ndhK, NAD(P)H-quinone oxidoreductase subunit K, chloroplastic in Arabidopsis thaliana [P56756]

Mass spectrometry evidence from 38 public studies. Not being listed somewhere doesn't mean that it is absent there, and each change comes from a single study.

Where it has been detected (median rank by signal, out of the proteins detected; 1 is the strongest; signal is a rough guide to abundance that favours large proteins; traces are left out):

rosette | no. 1100 of 3800 (3 studies, 390 to 1500)
leaf | no. 1100 of 3000 (9 studies, middle half 880 to 1400)
whole plant | no. 1600 of 4600 (3 studies)
shoot | no. 1800 of 4400 (5 studies, 750 to 4200)
seedling | no. 2000 of 4800 (10 studies, middle half 1800 to 2400)
leaf epidermis | no. 1800 of 3700 (1 study)
leaf epidermis (Arabidopsis thaliana with Fusarium graminearum) | no. 2000 of 3600 (1 study)
seedling (Arabidopsis thaliana with Actinacidiphila bryophytorum) | no. 1600 of 2400 (1 study)

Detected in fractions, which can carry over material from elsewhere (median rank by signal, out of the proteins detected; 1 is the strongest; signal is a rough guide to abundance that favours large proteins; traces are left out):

shoot, thylakoids | no. 120 of 2600 (1 study)
chloroplasts | no. 420 of 3700 (1 study)
leaf, thylakoid membranes | no. 300 of 1100 (3 studies, 200 to 300)

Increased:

24 h white light vs 0 h (etiolated), in whole seedlings of Arabidopsis thaliana Col-0 grown 3 days in the dark: 4× (n=3)
48 h white light vs 0 h (etiolated), in whole seedlings of Arabidopsis thaliana Col-0 grown 3 days in the dark: 8.6× (n=3)
72 h white light vs 0 h (etiolated), in whole seedlings of Arabidopsis thaliana Col-0 grown 3 days in the dark: 12× (n=3)
96 h white light vs 0 h (etiolated), in whole seedlings of Arabidopsis thaliana Col-0 grown 3 days in the dark: 13× (n=3)

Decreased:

ciaf1-1 mutant vs wild type Col-0, in leaves of mature rosette of Arabidopsis thaliana: 1.3× (n=2)
iron deficiency vs control, in rosette leaves of hydroponically grown Arabidopsis thaliana Col-0 plants: 1.9× (n=4)
simultaneous copper and iron deficiency vs control, in rosette leaves of hydroponically grown Arabidopsis thaliana Col-0 plants: 2.6× (n=4)
gun1-101 clpc1 double mutant (20 days) vs wild type (11 days), in seedlings of Arabidopsis thaliana Col-0: 9.7× (n=3)
150 mM NaCl for 2 days vs untreated, in Col-0, in seedlings of Arabidopsis thaliana Col-0: 1.7× (n=3)
proUBQ10::sfGFP-MfnG (OMY-producing) vs wild type, in shoots of 14-day-old Arabidopsis thaliana seedlings grown on MS Gelzan plates: 2.4× (n=3)